Nme2 (Nucleoside diphosphate kinase B) in Rattus norvegicus [P19804]

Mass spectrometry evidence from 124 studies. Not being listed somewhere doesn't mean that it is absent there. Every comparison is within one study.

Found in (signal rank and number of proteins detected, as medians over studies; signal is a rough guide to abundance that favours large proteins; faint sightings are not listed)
cultured neuronal cells — no. 3 of 6300 (1 study)
RCS cells — no. 29 of 3400 (1 study)
astrocytes — no. 37 of 2200 (2 studies, 26 to 48)
PC12 cells — no. 48 of 3600 (3 studies, 35 to 71)
kidney tubules — no. 68 of 5900 (1 study)
glomerulus — no. 71 of 6200 (1 study)
cardiac fibroblasts — no. 49 of 2800 (1 study)
NR8383 macrophages — no. 36 of 1300 (1 study)
INS-1 832/13 cells — no. 58 of 3200 (1 study)
bone marrow mesenchymal stromal cells — no. 95 of 7300 (1 study)
right atrium — no. 91 of 5700 (1 study)
kidney — no. 88 of 5100 (5 studies, 31 to 120)
left ventricle — no. 99 of 5400 (1 study)
testis — no. 78 of 3100 (3 studies, 46 to 130)
INS-1E cells — no. 120 of 6300 (2 studies, 49 to 190)
oligodendrocyte precursor cells — no. 89 of 3400 (1 study)
left atrium — no. 120 of 5600 (1 study)
nucleus accumbens — no. 120 of 5900 (2 studies, 97 to 150)
right ventricle — no. 92 of 3200 (2 studies, 82 to 100)
cardiomyocytes — no. 99 of 3500 (4 studies, 21 to 470)
medial prefrontal cortex — no. 120 of 4500 (1 study)
C6 cells — no. 56 of 1100 (2 studies, 41 to 71)
trigeminal ganglion — no. 120 of 4800 (1 study)
cerebral cortex — no. 110 of 3900 (1 study)
ovary — no. 91 of 2400 (1 study)
prostate — no. 120 of 3900 (1 study)
INS-1 cells — no. 140 of 5000 (1 study)
frontal cortex — no. 150 of 5800 (2 studies, 56 to 240)
submandibular gland — no. 150 of 4700 (1 study)
heart left ventricle — no. 130 of 3300 (5 studies, 91 to 230)
heart primordium — no. 190 of 7200 (1 study)
skeletal muscle — no. 120 of 2600 (2 studies, 86 to 150)
primitive heart tube — no. 200 of 7100 (1 study)
heart — no. 110 of 2100 (14 studies, middle half 90 to 140)
brain — no. 140 of 3300 (8 studies, middle half 70 to 240)
lung — no. 180 of 5100 (3 studies, 150 to 190)
thymus — no. 160 of 3800 (1 study)
spleen — no. 140 of 2600 (1 study)
primary hepatocytes — no. 130 of 2200 (1 study)
spinal cord — no. 230 of 5500 (4 studies, 59 to 390)
atrial cardiomyocytes — no. 200 of 4400 (1 study)
hippocampus — no. 190 of 3800 (10 studies, middle half 130 to 280)
liver microtissues — no. 94 of 880 (1 study)
gastrocnemius muscle — no. 66 of 400 (1 study)
cortical neurons — no. 190 of 3300 (2 studies, 170 to 220)
plantaris muscle — no. 110 of 1100 (1 study)
cerebellar white matter — no. 240 of 4900 (1 study)
ependymal cells — no. 120 of 1100 (1 study)
liver — no. 220 of 3300 (13 studies, middle half 160 to 330)
Sertoli cells — no. 260 of 4400 (1 study)
skin — no. 120 of 780 (1 study)
tibialis anterior muscle — no. 120 of 640 (1 study)
heart ventricle — no. 210 of 2100 (1 study)
cardiomyocyte-neuron co-culture — no. 240 of 2500 (1 study)
neurointermediate lobe of pituitary — no. 410 of 7400 (2 studies, 390 to 440)
periodontal ligament — no. 70 of 190 (1 study)
cochlea — no. 230 of 2000 (1 study)
medial amygdala — no. 340 of 4500 (1 study)
bronchoalveolar lavage fluid — no. 120 of 470 (1 study)
colon — no. 230 of 1800 (1 study)
spinal dorsal horn — no. 240 of 1700 (1 study)
cerebellum molecular layer — no. 410 of 5100 (1 study)
intestinal fluid — no. 140 of 480 (1 study)
urine — no. 300 of 1900 (1 study)
spermatocytes — no. 460 of 4300 (1 study)
neocortex — no. 400 of 3300 (1 study)
NR8383 cells — no. 440 of 3700 (2 studies, 50 to 840)
spermatids — no. 540 of 4200 (1 study)
visual cortex — no. 360 of 1900 (1 study)
lateral septum — no. 690 of 3800 (1 study)
blood — no. 480 of 1400 (1 study)

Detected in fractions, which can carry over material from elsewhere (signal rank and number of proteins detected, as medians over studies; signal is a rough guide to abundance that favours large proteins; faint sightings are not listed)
cultured neuronal cells, culture medium — no. 15 of 2900 (1 study)
INS-1E cells, cytoplasm — no. 37 of 6800 (1 study)
neonatal ventricular myocytes, culture medium — no. 14 of 620 (1 study)
INS-1E cells, nucleus — no. 71 of 9300 (1 study)
NR8383 macrophages, culture medium — no. 31 of 540 (1 study)
NR8383 cells, culture medium — no. 35 of 450 (1 study)
C6 cells, culture medium — no. 61 of 630 (1 study)
primary hepatocytes, culture medium — no. 77 of 720 (1 study)
liver, microsomes — no. 210 of 5400 (1 study)
outer renal cortex, depleted of abundant proteins — no. 120 of 1500 (1 study)
juxtamedullary renal cortex, depleted of abundant proteins — no. 120 of 1500 (1 study)
PC12 cells, culture medium — no. 130 of 1600 (2 studies, 50 to 210)
INS-1E cells, membranes — no. 370 of 9300 (1 study)
prefrontal cortex, synaptosol — no. 120 of 850 (1 study)
right ventricle, mitochondria — no. 210 of 2500 (1 study)
frontal cortex, synaptosomes — no. 380 of 6700 (1 study)
heart, mitochondria — no. 210 of 790 (1 study)
hippocampus, synaptoneurosomes — no. 520 of 3800 (1 study)
prefrontal cortex, cytosol — no. 340 of 1200 (2 studies, 340 to 350)
brain, synaptic vesicles — no. 780 of 3200 (1 study)
striatum, membranes — no. 700 of 2400 (1 study)
L6 myoblasts, membranes — no. 1700 of 6200 (1 study)

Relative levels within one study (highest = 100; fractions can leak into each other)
left ventricle 100, right ventricle 77, right atrium 64, left atrium 48
heart 100, skeletal muscle 93, brain 74, kidney 70, down to spleen 29
kidney 100, skeletal muscle 70, testis 52, lung 38
fractions of INS-1E cells: cytoplasm 100, nucleus 49, whole 32, membranes 5

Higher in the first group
angiotumoroid (tumor cells plus microvascular fragments) vs microvascular fragment spheroid — angiotumoroids of primary rat breast tumor cells co-cultured with adipose-derived microvascular fragments in low-attachment culture vs spheroids of rat adipose-derived microvascular fragments grown in low-attachment culture — 1.5× (n=4)
TNBS-induced ulcerative colitis vs untreated control — colon tissue of rats — 1.8× (n=3)
supravalvar aortic stenosis vs sham control, both sedentary — left ventricle myocardium of adult Wistar rats — 4× (n=10)

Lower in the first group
Rbm20 knockout vs wild type — ventricular heart tissue of 3-week-old rats — 1.6× (n=8)
Tbx18 transduction vs GFP transduction — neonatal rat ventricular myocytes in culture — 1.3× (n=5)

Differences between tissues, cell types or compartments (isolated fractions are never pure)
C6 glioma cells vs astrocytes — Rattus norvegicus — 1.9× lower (n=11)
cytoplasm vs total lysate — Rattus norvegicus INS-1E cells — 2.2× higher (n=3)
membrane fraction vs total lysate — Rattus norvegicus INS-1E cells — 6.8× lower (n=3)
kidney vs lung — Rattus norvegicus — 2.6× higher (n=8, technical repeats)
kidney vs liver — Rattus norvegicus — 1.5× higher (n=3)
left atrium vs left ventricle — heart tissue of rats — 1.9× lower (n=3)
lung vs kidney — Rattus norvegicus — 2.8× lower (n=4)
testis vs kidney — Rattus norvegicus — 1.9× lower (n=4)